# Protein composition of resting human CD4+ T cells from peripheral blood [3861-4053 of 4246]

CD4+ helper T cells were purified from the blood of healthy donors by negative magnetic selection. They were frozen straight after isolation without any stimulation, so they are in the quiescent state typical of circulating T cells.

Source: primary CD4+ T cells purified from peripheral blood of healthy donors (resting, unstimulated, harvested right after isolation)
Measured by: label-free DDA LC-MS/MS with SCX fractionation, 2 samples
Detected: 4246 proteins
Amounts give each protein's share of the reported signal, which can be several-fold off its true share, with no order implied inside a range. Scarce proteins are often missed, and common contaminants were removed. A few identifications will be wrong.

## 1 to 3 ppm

| Gene or accession | Description |
| --- | --- |
| A0A087WVI0 | Conserved oligomeric Golgi complex subunit 1 |
| A0A087WZV9 | D-aminoacyl-tRNA deacylase 1 |
| A0A087X0R7 | Sentrin-specific protease 3 |
| A0A499FJK2 | Transforming growth factor beta-1 proprotein |
| ABHDB_HUMANProteinABHD11 | Protein ABHD11 |
| ADT1_HUMANADP/ATPtranslocase1 | ADP/ATP translocase 1 |
| AK1C3_HUMANAldo-ketoreductasefamily1memb | Aldo-keto reductase family 1 member C3 |
| AKA11_HUMANA-kinaseanchorprotein11 | A-kinase anchor protein 11 |
| AKAP9_HUMANA-kinaseanchorprotein9 | A-kinase anchor protein 9 |
| ARLY_HUMANArgininosuccinatelyase | Argininosuccinate lyase |
| ARMD3_HUMANArmadillo-likehelicaldomain-c | Armadillo-like helical domain-containing protein 3 |
| ARP8_HUMANActin-relatedprotein8 | Actin-related protein 8 |
| ASCC1_HUMANActivatingsignalcointegrator1 | Activating signal cointegrator 1 complex subunit 1 |
| AT11B_HUMANProbablephospholipid-transpor | Probable phospholipid-transporting ATPase IF |
| Ataxin-2 |  |
| CC127_HUMANCoiled-coildomain-containingp | Coiled-coil domain-containing protein 127 |
| CCDC9_HUMANCoiled-coildomain-containingp | Coiled-coil domain-containing protein 9 |
| CDYL_HUMANChromodomainY-likeprotein | Chromodomain Y-like protein |
| CLIC5_HUMANChlorideintracellularchannelp | Chloride intracellular channel protein 5 |
| CLK3_HUMANDualspecificityproteinkinaseCL | Dual specificity protein kinase CLK3 |
| CLP1L_HUMANCleftlipandpalatetransmembran | Cleft lip and palate transmembrane protein 1-like protein |
| Coilin |  |
| DCAKD_HUMANDephospho-CoAkinasedomain-con | Dephospho-CoA kinase domain-containing protein |
| EPMIP_HUMANEPM2A-interactingprotein1 | EPM2A-interacting protein 1 |
| Erlin-2 |  |
| F102A_HUMANProteinFAM102A | Protein FAM102A |
| F8I2_HUMANFactorVIIIintron22protein | Factor VIII intron 22 protein |
| GABT_HUMAN4-aminobutyrateaminotransferas | 4-aminobutyrate aminotransferase, mitochondrial |
| GANP_HUMANGerminal-centerassociatednucle | Germinal-center associated nuclear protein |
| GDPP1_HUMANGDP-D-glucosephosphorylase1 | GDP-D-glucose phosphorylase 1 |
| GMEB2_HUMANGlucocorticoidmodulatoryeleme | Glucocorticoid modulatory element-binding protein 2 |
| GNB1L_HUMANGuaninenucleotide-bindingprot | Guanine nucleotide-binding protein subunit beta-like protein 1 |
| HAUS5_HUMANHAUSaugmin-likecomplexsubunit | HAUS augmin-like complex subunit 5 |
| HMGB3_HUMANHighmobilitygroupproteinB3 | High mobility group protein B3 |
| HTRA2_HUMANSerineproteaseHTRA2 | Serine protease HTRA2, mitochondrial |
| I20L2_HUMANInterferon-stimulated20kDaexo | Interferon-stimulated 20 kDa exonuclease-like 2 |
| INT6_HUMANIntegratorcomplexsubunit6 | Integrator complex subunit 6 |
| ITPR2_HUMANInositol1 | Inositol 1,4,5-trisphosphate receptor type 2 |
| KAD5_HUMANAdenylatekinaseisoenzyme5 | Adenylate kinase isoenzyme 5 |
| LAIR1_HUMANLeukocyte-associatedimmunoglo | Leukocyte-associated immunoglobulin-like receptor 1 |
| LIMD1_HUMANLIMdomain-containingprotein1 | LIM domain-containing protein 1 |
| LIPT2_HUMANPutativelipoyltransferase2 | Putative lipoyltransferase 2, mitochondrial |
| M3K7_HUMANMitogen-activatedproteinkinase | Mitogen-activated protein kinase kinase kinase 7 |
| MADD_HUMANMAPkinase-activatingdeathdomai | MAP kinase-activating death domain protein |
| MCM2_HUMANDNAreplicationlicensingfactorM | DNA replication licensing factor MCM2 |
| MET14_HUMANN6-adenosine-methyltransferas | N6-adenosine-methyltransferase non-catalytic subunit |
| METH_HUMANMethioninesynthase | Methionine synthase |
| MFR1L_HUMANMitochondrialfissionregulator | Mitochondrial fission regulator 1-like |
| MGAT1_HUMANAlpha-1 | Alpha-1,3-mannosyl-glycoprotein 2-beta-N-acetylglucosaminyltransferase |
| MILK1_HUMANMICAL-likeprotein1 | MICAL-like protein 1 |
| MO4L2_HUMANMortalityfactor4-likeprotein2 | Mortality factor 4-like protein 2 |
| MPRIP_HUMANMyosinphosphataseRho-interact | Myosin phosphatase Rho-interacting protein |
| MYCPP_HUMANC-mycpromoter-bindingprotein | C-myc promoter-binding protein |
| NAA16_HUMANN-alpha-acetyltransferase16 | N-alpha-acetyltransferase 16, NatA auxiliary subunit |
| NMNA1_HUMANNicotinamide/nicotinicacidmon | Nicotinamide/nicotinic acid mononucleotide adenylyltransferase 1 |
| NPM3_HUMANNucleoplasmin-3 | Nucleoplasmin-3 |
| NSDHL_HUMANSterol-4-alpha-carboxylate3-d | Sterol-4-alpha-carboxylate 3-dehydrogenase, decarboxylating |
| NU1M_HUMANNADH-ubiquinoneoxidoreductasec | NADH-ubiquinone oxidoreductase chain 1 |
| OZF_HUMANZincfingerproteinOZF | Zinc finger protein OZF |
| PAXB1_HUMANPAX3-andPAX7-bindingprotein1 | PAX3- and PAX7-binding protein 1 |
| PAXI1_HUMANPAX-interactingprotein1 | PAX-interacting protein 1 |
| PDE3B_HUMANcGMP-inhibited3 | cGMP-inhibited 3,5-cyclic phosphodiesterase B |
| PHAR4_HUMANPhosphataseandactinregulator4 | Phosphatase and actin regulator 4 |
| PK3CA_HUMANPhosphatidylinositol4 | Phosphatidylinositol 4,5-bisphosphate 3-kinase catalytic subunit alpha isoform |
| PK3CB_HUMANPhosphatidylinositol4 | Phosphatidylinositol 4,5-bisphosphate 3-kinase catalytic subunit beta isoform |
| PLPP_HUMANPyridoxalphosphatephosphatase | Pyridoxal phosphate phosphatase |
| PPIP2_HUMANProline-serine-threoninephosp | Proline-serine-threonine phosphatase-interacting protein 2 |
| PXL2A_HUMANPeroxiredoxin-like2A | Peroxiredoxin-like 2A |
| RASA1_HUMANRasGTPase-activatingprotein1 | Ras GTPase-activating protein 1 |
| RCOR3_HUMANRESTcorepressor3 | REST corepressor 3 |
| Refilin-B |  |
| REN3A_HUMANRegulatorofnonsensetranscript | Regulator of nonsense transcripts 3A |
| RINT1_HUMANRAD50-interactingprotein1 | RAD50-interacting protein 1 |
| RN5A_HUMAN2-5A-dependentribonuclease | 2-5A-dependent ribonuclease |
| RSRC1_HUMANSerine/Arginine-relatedprotei | Serine/Arginine-related protein 53 |
| RT02_HUMAN28SribosomalproteinS2 | 28S ribosomal protein S2, mitochondrial |
| RT24_HUMAN28SribosomalproteinS24 | 28S ribosomal protein S24, mitochondrial |
| RT25_HUMAN28SribosomalproteinS25 | 28S ribosomal protein S25, mitochondrial |
| SC24D_HUMANProteintransportproteinSec24D | Protein transport protein Sec24D |
| Secernin-1 |  |
| SELO_HUMANProteinadenylyltransferaseSelO | Protein adenylyltransferase SelO, mitochondrial |
| SEN15_HUMANtRNA-splicingendonucleasesubu | tRNA-splicing endonuclease subunit Sen15 |
| SETB1_HUMANHistone-lysineN-methyltransfe | Histone-lysine N-methyltransferase SETDB1 |
| SETX_HUMANProbablehelicasesenataxin | Probable helicase senataxin |
| SIR6_HUMANNAD-dependentproteindeacetylas | NAD-dependent protein deacetylase sirtuin-6 |
| SMG1_HUMANSerine/threonine-proteinkinase | Serine/threonine-protein kinase SMG1 |
| SMG7_HUMANProteinSMG7 | Protein SMG7 |
| SUMO3_HUMANSmallubiquitin-relatedmodifie | Small ubiquitin-related modifier 3 |
| SURF1_HUMANSurfeitlocusprotein1 | Surfeit locus protein 1 |
| SYFM_HUMANPhenylalanine--tRNAligase | Phenylalanine--tRNA ligase, mitochondrial |
| SYTC2_HUMANThreonine--tRNAligase2 | Threonine--tRNA ligase 2, cytoplasmic |
| TAD2B_HUMANTranscriptionaladapter2-beta | Transcriptional adapter 2-beta |
| TAF9B_HUMANTranscriptioninitiationfactor | Transcription initiation factor TFIID subunit 9B |
| TANK_HUMANTRAFfamilymember-associatedNF- | TRAF family member-associated NF-kappa-B activator |
| TB22A_HUMANTBC1domainfamilymember22A | TBC1 domain family member 22A |
| TBC9B_HUMANTBC1domainfamilymember9B | TBC1 domain family member 9B |
| TF2H4_HUMANGeneraltranscriptionfactorIIH | General transcription factor IIH subunit 4 |
| TIM16_HUMANMitochondrialimportinnermembr | Mitochondrial import inner membrane translocase subunit TIM16 |
| TM256_HUMANTransmembraneprotein256 | Transmembrane protein 256 |
| TMOD2_HUMANTropomodulin-2 | Tropomodulin-2 |
| TRI14_HUMANTripartitemotif-containingpro | Tripartite motif-containing protein 14 |
| TRI56_HUMANE3ubiquitin-proteinligaseTRIM | E3 ubiquitin-protein ligase TRIM56 |
| TTC9A_HUMANTetratricopeptiderepeatprotei | Tetratricopeptide repeat protein 9A |
| Tuberin |  |
| TUT4_HUMANTerminaluridylyltransferase4 | Terminal uridylyltransferase 4 |
| TXN4A_HUMANThioredoxin-likeprotein4A | Thioredoxin-like protein 4A |
| UBIP1_HUMANUpstream-bindingprotein1 | Upstream-binding protein 1 |
| UHRF2_HUMANE3ubiquitin-proteinligaseUHRF | E3 ubiquitin-protein ligase UHRF2 |
| UQCC2_HUMANUbiquinol-cytochrome-creducta | Ubiquinol-cytochrome-c reductase complex assembly factor 2 |
| VISTA_HUMANV-typeimmunoglobulindomain-co | V-type immunoglobulin domain-containing suppressor of T-cell activation |
| VTI1B_HUMANVesicletransportthroughintera | Vesicle transport through interaction with t-SNAREs homolog 1B |
| WASC3_HUMANWASHcomplexsubunit3 | WASH complex subunit 3 |
| WIPI3_HUMANWDrepeatdomainphosphoinositid | WD repeat domain phosphoinositide-interacting protein 3 |
| ZBT14_HUMANZincfingerandBTBdomain-contai | Zinc finger and BTB domain-containing protein 14 |
| ZBTB4_HUMANZincfingerandBTBdomain-contai | Zinc finger and BTB domain-containing protein 4 |
| ZMYM2_HUMANZincfingerMYM-typeprotein2 | Zinc finger MYM-type protein 2 |
| ZN346_HUMANZincfingerprotein346 | Zinc finger protein 346 |
| ZN800_HUMANZincfingerprotein800 | Zinc finger protein 800 |
| ZNT9_HUMANZinctransporter9 | Zinc transporter 9 |

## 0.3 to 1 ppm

| Id | Name |
| --- | --- |
| ABC3D_HUMANDNAdC->dU-editingenzymeAPOBEC | DNA dC->dU-editing enzyme APOBEC-3D |
| ACOT8_HUMANAcyl-coenzymeAthioesterase8 | Acyl-coenzyme A thioesterase 8 |
| ALMS1_HUMANAlstromsyndromeprotein1 | Alstrom syndrome protein 1 |
| ANM2_HUMANProteinarginineN-methyltransfe | Protein arginine N-methyltransferase 2 |
| AP1S1_HUMANAP-1complexsubunitsigma-1A | AP-1 complex subunit sigma-1A |
| ARMC8_HUMANArmadillorepeat-containingpro | Armadillo repeat-containing protein 8 |
| ATG2A_HUMANAutophagy-relatedprotein2homo | Autophagy-related protein 2 homolog A |
| Atherin |  |
| BRD9_HUMANBromodomain-containingprotein9 | Bromodomain-containing protein 9 |
| BSDC1_HUMANBSDdomain-containingprotein1 | BSD domain-containing protein 1 |
| Caspase-7 |  |
| CDK5_HUMANCyclin-dependent-likekinase5 | Cyclin-dependent-like kinase 5 |
| CE120_HUMANCentrosomalproteinof120kDa | Centrosomal protein of 120 kDa |
| CFA36_HUMANCilia-andflagella-associatedp | Cilia- and flagella-associated protein 36 |
| CH082_HUMANUPF0598proteinC8orf82 | UPF0598 protein C8orf82 |
| CIC_HUMANProteincapicuahomolog | Protein capicua homolog |
| CINP_HUMANCyclin-dependentkinase2-intera | Cyclin-dependent kinase 2-interacting protein |
| COA1_HUMANCytochromecoxidaseassemblyfact | Cytochrome c oxidase assembly factor 1 homolog |
| COG6_HUMANConservedoligomericGolgicomple | Conserved oligomeric Golgi complex subunit 6 |
| CX056_HUMANUPF0428proteinCXorf56 | UPF0428 protein CXorf56 |
| DJC10_HUMANDnaJhomologsubfamilyCmember10 | DnaJ homolog subfamily C member 10 |
| EHMT2_HUMANHistone-lysineN-methyltransfe | Histone-lysine N-methyltransferase EHMT2 |
| EPHA1_HUMANEphrintype-Areceptor1 | Ephrin type-A receptor 1 |
| ERLEC_HUMANEndoplasmicreticulumlectin1 | Endoplasmic reticulum lectin 1 |
| F118A_HUMANProteinFAM118A | Protein FAM118A |
| FA76B_HUMANProteinFAM76B | Protein FAM76B |
| FA98C_HUMANProteinFAM98C | Protein FAM98C |
| FAIM3_HUMANFasapoptoticinhibitorymolecul | Fas apoptotic inhibitory molecule 3 |
| GID8_HUMANGlucose-induceddegradationprot | Glucose-induced degradation protein 8 homolog |
| GPS2_HUMANGproteinpathwaysuppressor2 | G protein pathway suppressor 2 |
| GPT11_HUMANGpatchdomain-containingprotei | G patch domain-containing protein 11 |
| GRK5_HUMANGprotein-coupledreceptorkinase | G protein-coupled receptor kinase 5 |
| IFIT3_HUMANInterferon-inducedproteinwith | Interferon-induced protein with tetratricopeptide repeats 3 |
| ITA5_HUMANIntegrinalpha-5 | Integrin alpha-5 |
| KBTB4_HUMANKelchrepeatandBTBdomain-conta | Kelch repeat and BTB domain-containing protein 4 |
| KCNA2_HUMANPotassiumvoltage-gatedchannel | Potassium voltage-gated channel subfamily A member 2 |
| KMT2D_HUMANHistone-lysineN-methyltransfe | Histone-lysine N-methyltransferase 2D |
| KPB2_HUMANPhosphorylasebkinaseregulatory | Phosphorylase b kinase regulatory subunit alpha, liver isoform |
| KS6B2_HUMANRibosomalproteinS6kinasebeta- | Ribosomal protein S6 kinase beta-2 |
| LFA3_HUMANLymphocytefunction-associateda | Lymphocyte function-associated antigen 3 |
| LOC728743 | C2H2-type domain-containing protein |
| MA2B2_HUMANEpididymis-specificalpha-mann | Epididymis-specific alpha-mannosidase |
| MAN1_HUMANInnernuclearmembraneproteinMan | Inner nuclear membrane protein Man1 |
| MARH5_HUMANE3ubiquitin-proteinligaseMARC | E3 ubiquitin-protein ligase MARCH5 |
| MARK3_HUMANMAP/microtubuleaffinity-regul | MAP/microtubule affinity-regulating kinase 3 |
| MED1_HUMANMediatorofRNApolymeraseIItrans | Mediator of RNA polymerase II transcription subunit 1 |
| MIRO1_HUMANMitochondrialRhoGTPase1 | Mitochondrial Rho GTPase 1 |
| MOCS3_HUMANAdenylyltransferaseandsulfurt | Adenylyltransferase and sulfurtransferase MOCS3 |
| MTMRE_HUMANMyotubularin-relatedprotein14 | Myotubularin-related protein 14 |
| NFRKB_HUMANNuclearfactorrelatedtokappa-B | Nuclear factor related to kappa-B-binding protein |
| NSE2_HUMANE3SUMO-proteinligaseNSE2 | E3 SUMO-protein ligase NSE2 |
| NSE3_HUMANNon-structuralmaintenanceofchr | Non-structural maintenance of chromosomes element 3 homolog |
| NVL_HUMANNuclearvalosin-containingprotei | Nuclear valosin-containing protein-like |
| ODR4_HUMANProteinodr-4homolog | Protein odr-4 homolog |
| ORML3_HUMANORM1-likeprotein3 | ORM1-like protein 3 |
| OSB11_HUMANOxysterol-bindingprotein-rela | Oxysterol-binding protein-related protein 11 |
| PCAT1_HUMANLysophosphatidylcholineacyltr | Lysophosphatidylcholine acyltransferase 1 |
| PHF2_HUMANLysine-specificdemethylasePHF2 | Lysine-specific demethylase PHF2 |
| PI4KA_HUMANPhosphatidylinositol4-kinasea | Phosphatidylinositol 4-kinase alpha |
| PREY_HUMANProteinpreY | Protein preY, mitochondrial |
| PTPM1_HUMANPhosphatidylglycerophosphatas | Phosphatidylglycerophosphatase and protein-tyrosine phosphatase 1 |
| RAE1_HUMANRabproteinsgeranylgeranyltrans | Rab proteins geranylgeranyltransferase component A 1 |
| RGL2_HUMANRalguaninenucleotidedissociati | Ral guanine nucleotide dissociation stimulator-like 2 |
| SCPDL_HUMANSaccharopinedehydrogenase-lik | Saccharopine dehydrogenase-like oxidoreductase |
| SNX18_HUMANSortingnexin-18 | Sorting nexin-18 |
| STXB5_HUMANSyntaxin-bindingprotein5 | Syntaxin-binding protein 5 |
| SYF2_HUMANPre-mRNA-splicingfactorSYF2 | Pre-mRNA-splicing factor SYF2 |
| T22D2_HUMANTSC22domainfamilyprotein2 | TSC22 domain family protein 2 |
| TM201_HUMANTransmembraneprotein201 | Transmembrane protein 201 |
| TPC13_HUMANTraffickingproteinparticlecom | Trafficking protein particle complex subunit 13 |
| TRI27_HUMANZincfingerproteinRFP | Zinc finger protein RFP |
| UBP25_HUMANUbiquitincarboxyl-terminalhyd | Ubiquitin carboxyl-terminal hydrolase 25 |
| ZMYM3_HUMANZincfingerMYM-typeprotein3 | Zinc finger MYM-type protein 3 |
| ZN362_HUMANZincfingerprotein362 | Zinc finger protein 362 |